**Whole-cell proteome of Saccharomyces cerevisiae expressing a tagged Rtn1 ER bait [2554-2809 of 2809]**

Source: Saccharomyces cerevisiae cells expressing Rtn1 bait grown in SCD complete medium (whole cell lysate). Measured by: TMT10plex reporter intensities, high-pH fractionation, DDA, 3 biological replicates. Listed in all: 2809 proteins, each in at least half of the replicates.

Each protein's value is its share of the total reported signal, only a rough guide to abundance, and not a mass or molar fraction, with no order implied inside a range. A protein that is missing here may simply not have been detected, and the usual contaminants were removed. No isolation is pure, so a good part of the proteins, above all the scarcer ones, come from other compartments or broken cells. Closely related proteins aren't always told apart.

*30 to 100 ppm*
  AIM25 [P47140]; annotated in: mitochondrion
  ARD1 [P07347]; annotated in: cytoplasm
  ATG7 [P38862]; annotated in: cytoplasm and preautophagosomal structure
  BCH1 [Q05029]; annotated in: Golgi
  BDH2 [P39713]; annotated in: cytoplasm and nucleus
  BXI1 [P48558]; annotated in: endoplasmic reticulum and vacuole
  CAF4 [P36130]; annotated in: mitochondrion
  CLP1 [Q08685]; annotated in: nucleus
  CYC2 [P38909]; annotated in: mitochondrion
  DGA1 [Q08650]; annotated in: lipid droplet and endoplasmic reticulum
  DSC3 [Q12015]; annotated in: endoplasmic reticulum
  DSS1 [P39112]; annotated in: mitochondrion
  ECM21 [P38167]; annotated in: cytoplasm
  ECM38 [Q05902]; annotated in: vacuole
  EMC3 [P36039]; annotated in: endoplasmic reticulum
  EOS1 [P53938]; annotated in: endoplasmic reticulum
  ERG2 [P32352]; annotated in: endoplasmic reticulum
  FAD1 [P38913]; annotated in: cytoplasm
  FUN26 [P31381]; annotated in: membrane
  GRR1 [P24814]; annotated in: membrane
  GYP1 [Q08484]; annotated in: Golgi
  HXT5 [P38695]; annotated in: membrane
  ICE2 [P40499]; annotated in: endoplasmic reticulum
  IOC4 [Q04213]; annotated in: nucleus
  IZH3 [Q07959]; annotated in: endoplasmic reticulum
  KAR3 [P17119]; annotated in: cytoplasm and cytoskeleton
  LPL1 [Q08448]; annotated in: lipid droplet and membrane
  MCH1 [Q07376]; annotated in: vacuole
  MRP1 [P10662]; annotated in: mitochondrion
  MRPL35 [Q06678]; annotated in: mitochondrion
  NDC1 [P32500]; annotated in: nucleus and nuclear pore complex
  NSG1 [P38837]; annotated in: endoplasmic reticulum
  NUC1 [P08466]; annotated in: mitochondrion
  OXA1 [P39952]; annotated in: mitochondrion
  PBP2 [P38151]; annotated in: nucleus
  PBY1 [P38254]; annotated in: cytoplasm and p-body
  PER1 [P25625]; annotated in: endoplasmic reticulum
  PEX2 [P32800]; annotated in: peroxisome
  PHO91 [P27514]; annotated in: vacuole
  PMA2 [P19657]; annotated in: cell membrane
  PUF2 [Q12221]; annotated in: cytoplasm
  QDR3 [P38227]; annotated in: cell membrane
  RAX2 [Q12465]; annotated in: cell membrane and bud neck
  RET1 [P22276]; annotated in: nucleus
  RMI1 [Q02685]; annotated in: cytoplasm and nucleus
  RNH1 [Q04740]
  ROM2 [P51862]
  RSC1 [P53236]; annotated in: nucleus
  RSM24 [Q03976]; annotated in: mitochondrion
  RTT101 [P47050]; annotated in: cytoplasm and nucleus
  SNL1 [P40548]; annotated in: endoplasmic reticulum and nucleus
  SRB2 [P34162]; annotated in: nucleus
  SWC5 [P38326]; annotated in: nucleus
  SWD3 [P38123]; annotated in: nucleus and chromosome
  THI20 [Q08224]
  UBC12 [P52491]
  UIP4 [Q08926]; annotated in: endoplasmic reticulum and mitochondrion
  UPF3 [P48412]; annotated in: nucleus
  VBA4 [Q04602]; annotated in: vacuole
  VPS34 [P22543]; annotated in: Golgi and endosome membrane
  VPS41 [P38959]; annotated in: vacuole
  YBR255C-A [Q3E776]; annotated in: membrane
  YEA6 [P39953]; annotated in: mitochondrion
  YGP1 [P38616]; annotated in: secreted
  YHC1 [Q05900]; annotated in: nucleus
  YHI9 [P38765]
  YHR122W [P38829]
  YIF1 [P53845]; annotated in: endoplasmic reticulum and Golgi
  YIP5 [P53108]; annotated in: membrane
  YLR108C [Q12259]; annotated in: nucleus
  YLR278C [Q05854]; annotated in: nucleus
  YML020W [Q03722]
  YNL115C [P53925]; annotated in: vacuole
  YNL193W [P53870]
  YOR289W [Q12012]
  YPQ1 [Q12010]; annotated in: vacuole
  YPR148C [Q06523]; annotated in: cytoplasm
  YRO2 [P38079]; annotated in: membrane

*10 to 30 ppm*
  ACF4 [P47129]
  AIM19 [P40502]; annotated in: mitochondrion
  AIM20 [P40451]; annotated in: vacuole
  AIM39 [Q08223]; annotated in: mitochondrion
  ALG14 [P38242]; annotated in: endoplasmic reticulum and nucleus
  ART10 [P18634]; annotated in: cytoplasm
  ATG1 [P53104]; annotated in: cytoplasm and preautophagosomal structure membrane
  ATG33 [Q06485]; annotated in: mitochondrion
  ATG9 [Q12142]; annotated in: preautophagosomal structure membrane and cytoplasmic vesicle membrane
  AVT7 [P40501]; annotated in: vacuole
  AXL1 [P40851]; annotated in: bud neck
  BBP1 [Q12365]; annotated in: cytoplasm and cytoskeleton
  BNI4 [P53858]
  BUD9 [P53226]; annotated in: cell membrane and bud neck
  CAF130 [P53280]; annotated in: cytoplasm and nucleus
  CCM1 [P48237]; annotated in: mitochondrion
  CCZ1 [P38273]; annotated in: endosome and multivesicular body membrane
  CDC7 [P06243]
  CHO1 [P08456]; annotated in: microsome membrane and endoplasmic reticulum
  CIN8 [P27895]; annotated in: cytoplasm and cytoskeleton
  COG2 [P53271]; annotated in: Golgi
  COT1 [P32798]; annotated in: vacuole
  COX11 [P19516]; annotated in: mitochondrion
  DBF20 [P32328]
  DFG5 [Q05031]; annotated in: cell membrane
  DIA4 [P38705]; annotated in: mitochondrion
  EAR1 [Q03212]; annotated in: endosome membrane and vacuole
  ECM10 [P39987]; annotated in: mitochondrion
  ECM3 [Q99252]; annotated in: endoplasmic reticulum
  ECM7 [Q06200]; annotated in: membrane
  ENV7 [Q12003]; annotated in: vacuole
  ERG24 [P32462]; annotated in: membrane
  ESBP6 [P53918]; annotated in: endoplasmic reticulum
  EXO70 [P19658]; annotated in: cytoplasmic vesicle and secretory vesicle
  FEN2 [P25621]; annotated in: cell membrane
  FKH2 [P41813]; annotated in: nucleus and cytoplasm
  FOX2 [Q02207]; annotated in: peroxisome
  GAA1 [P39012]; annotated in: endoplasmic reticulum
  GCR2 [Q01722]; annotated in: nucleus
  GMH1 [P36125]; annotated in: Golgi and endoplasmic reticulum
  GRX7 [P38068]
  GYP8 [P43570]
  HFA1 [P32874]; annotated in: mitochondrion
  HFL1 [P36142]; annotated in: vacuole
  HIF1 [Q12373]; annotated in: nucleus
  HIR2 [P32480]; annotated in: nucleus and chromosome
  HMX1 [P32339]; annotated in: endoplasmic reticulum
  HOS2 [P53096]; annotated in: nucleus
  IAH1 [P41734]
  IBA57 [P47158]; annotated in: mitochondrion
  IES3 [Q12345]; annotated in: nucleus
  IPT1 [P38954]; annotated in: Golgi
  ISM1 [P48526]; annotated in: mitochondrion
  KAE1 [P36132]; annotated in: cytoplasm and nucleus
  KOG1 [P38873]; annotated in: cell membrane and vacuole
  KSS1 [P14681]; annotated in: nucleus and cytoplasm
  LEA1 [Q08963]; annotated in: nucleus
  LOS1 [P33418]; annotated in: nucleus and cytoplasm
  LRS4 [Q04087]; annotated in: nucleus and nucleolus
  LSB6 [P42951]; annotated in: cell membrane and vacuole
  LSM5 [P40089]; annotated in: nucleus and nucleolus
  MDJ2 [P42834]; annotated in: mitochondrion
  MFG1 [Q07684]; annotated in: nucleus
  MMS1 [Q06211]; annotated in: nucleus
  MMT1 [Q03218]; annotated in: mitochondrion
  MMT2 [Q08970]; annotated in: mitochondrion
  MNT2 [P53059]; annotated in: Golgi
  MOB2 [P43563]; annotated in: nucleus and cytoplasm
  MPD1 [Q12404]; annotated in: endoplasmic reticulum
  MRPL4 [P36517]; annotated in: mitochondrion
  MSC2 [Q03455]; annotated in: endoplasmic reticulum and nucleus
  MSL5 [Q12186]; annotated in: nucleus
  MSW1 [P04803]; annotated in: mitochondrion
  MTL1 [P53214]; annotated in: membrane
  MTR10 [Q99189]; annotated in: nucleus
  NDE2 [Q07500]; annotated in: mitochondrion
  OST2 [P46964]; annotated in: endoplasmic reticulum
  PEA2 [P40091]
  PET8 [P38921]; annotated in: mitochondrion
  PEX11 [Q12462]; annotated in: peroxisome
  PHM7 [Q12252]; annotated in: cell membrane
  PIH1 [P38768]; annotated in: cytoplasm and nucleus
  PIN3 [Q06449]; annotated in: cytoplasm and nucleus
  PPH3 [P32345]; annotated in: cytoplasm and nucleus
  PRP31 [P49704]; annotated in: nucleus
  PRS2 [P38620]; annotated in: cytoplasm
  PTR2 [P32901]; annotated in: membrane
  PUS4 [P48567]; annotated in: nucleus and mitochondrion
  RAD5 [P32849]; annotated in: cytoplasm and nucleus
  RAD53 [P22216]; annotated in: nucleus
  RAM2 [P29703]; annotated in: cytoplasm
  RBA50 [Q04418]; annotated in: cytoplasm
  RDS2 [P19541]; annotated in: cytoplasm and nucleus
  RFX1 [P48743]
  RGD3 [P38870]; annotated in: cytoplasmic vesicle membrane and cell membrane
  RIM20 [Q12033]; annotated in: cytoplasm and nucleus
  ROD1 [Q02805]; annotated in: membrane
  RPC40 [P07703]; annotated in: nucleus and nucleolus
  RPM2 [Q02773]; annotated in: mitochondrion
  RSE1 [Q04693]; annotated in: nucleus
  RSM10 [Q03201]; annotated in: mitochondrion
  RTP1 [Q12751]; annotated in: cytoplasm
  SAP30 [P38429]; annotated in: nucleus
  SDH8 [P38345]; annotated in: mitochondrion
  SED4 [P25365]; annotated in: endoplasmic reticulum and Golgi
  SEN34 [P39707]; annotated in: nucleus and endomembrane system
  SLT2 [Q00772]
  SOL2 [P37262]; annotated in: cytoplasm
  SOV1 [Q04748]; annotated in: mitochondrion
  SPP382 [Q06411]; annotated in: cytoplasm and nucleus
  SRN2 [Q99176]; annotated in: cytoplasm and endosome
  SSB2 [P40150]; annotated in: cytoplasm
  STB2 [P46679]
  STE2 [D6VTK4]; annotated in: cell membrane
  STE4 [P18851]
  SWE1 [P32944]; annotated in: bud neck and nucleus
  SYO1 [Q07395]; annotated in: cytoplasm and nucleus
  TAM41 [P53230]; annotated in: mitochondrion
  TBF1 [Q02457]; annotated in: nucleus and chromosome
  TGL5 [Q12043]; annotated in: lipid droplet
  TNA1 [P53322]; annotated in: membrane
  TPO1 [Q07824]; annotated in: cell membrane
  TPO5 [P36029]; annotated in: Golgi
  TRS130 [Q03660]; annotated in: Golgi
  UBX3 [Q12229]; annotated in: cytoplasm
  UFE1 [P41834]; annotated in: endoplasmic reticulum
  UTR2 [P32623]; annotated in: secreted and cell wall
  VCX1 [Q99385]; annotated in: vacuole
  VID22 [Q05934]; annotated in: cell membrane and nucleus
  VPS15 [P22219]; annotated in: Golgi and endosome membrane
  VPS24 [P36095]; annotated in: endosome membrane and endomembrane system
  VPS33 [P20795]; annotated in: vacuole
  VPS9 [P54787]; annotated in: cytoplasm
  XRS2 [P33301]; annotated in: nucleus and chromosome
  YBL086C [P38177]
  YBR085C-A [O43137]; annotated in: cytoplasm and nucleus
  YBR138C [P38277]; annotated in: cytoplasm
  YBR287W [P38355]; annotated in: membrane
  YGR117C [P53270]
  YHL008C [P38750]; annotated in: membrane
  YIL067C [P40514]; annotated in: vacuole
  YKR078W [P36158]
  YKU70 [P32807]; annotated in: nucleus and chromosome
  YLL032C [Q07834]; annotated in: cytoplasm
  YLL054C [Q12244]; annotated in: nucleus
  YLR152C [P54072]; annotated in: membrane
  YNL208W [P40159]; annotated in: mitochondrion
  YNL320W [P42840]; annotated in: mitochondrion
  YOL075C [Q08234]; annotated in: membrane
  YOL107W [Q12239]; annotated in: Golgi
  YOR022C [Q12204]; annotated in: mitochondrion
  YOR097C [Q12274]; annotated in: membrane
  YPL150W [Q12152]
  YPR147C [Q06522]; annotated in: lipid droplet and membrane

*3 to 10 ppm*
  BUD7 [Q08754]; annotated in: Golgi
  CHS7 [P38843]; annotated in: endoplasmic reticulum
  CUE4 [Q04201]; annotated in: cytoplasm and endoplasmic reticulum
  DSC2 [Q08232]; annotated in: membrane
  ECM5 [Q03214]; annotated in: nucleus
  ERP4 [Q12450]; annotated in: endoplasmic reticulum
  FMP30 [Q02883]; annotated in: mitochondrion
  FRE8 [Q12209]; annotated in: membrane
  GLD1 [Q06104]; annotated in: Golgi and endosome membrane
  KAR1 [P11927]; annotated in: cytoplasm and cytoskeleton
  LPP1 [Q04396]; annotated in: Golgi
  LSM3 [P57743]; annotated in: nucleus and nucleolus
  NPP1 [P25353]; annotated in: membrane
  PEX10 [Q05568]; annotated in: peroxisome
  PEX27 [Q08580]; annotated in: peroxisome
  PFA5 [Q03289]; annotated in: membrane
  PUN1 [Q06991]; annotated in: cell membrane
  RCR2 [Q03446]; annotated in: membrane
  TMA20 [P89886]; annotated in: cytoplasm
  VHT1 [P53241]; annotated in: cell membrane
  YKL133C [P36066]; annotated in: membrane
  YLR173W [Q06247]; annotated in: membrane
  YNL058C [P53947]; annotated in: vacuole
  YPS7 [Q06325]; annotated in: cytoplasm and endoplasmic reticulum